PLD3 (5'-3' exonuclease PLD3), Equus caballus

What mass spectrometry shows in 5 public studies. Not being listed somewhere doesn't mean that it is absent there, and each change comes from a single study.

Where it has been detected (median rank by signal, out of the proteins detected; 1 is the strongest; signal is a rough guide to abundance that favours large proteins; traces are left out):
- superficial digital flexor tendon: no. 1400 of 4600 (1 study)
- common digital extensor tendon: no. 1400 of 3800 (1 study)
- deep digital flexor tendon: no. 1400 of 3900 (1 study)
- articular cartilage: no. 1300 of 3000 (1 study)
- right atrium: no. 1700 of 3900 (2 studies, 1300 to 2100)
- myofibroblasts: no. 1600 of 3200 (1 study)
- left ventricle: no. 2000 of 3600 (2 studies, 1400 to 2600)
- left atrium: no. 2000 of 3800 (2 studies, 1700 to 2400)
- right ventricle: no. 2300 of 4600 (1 study)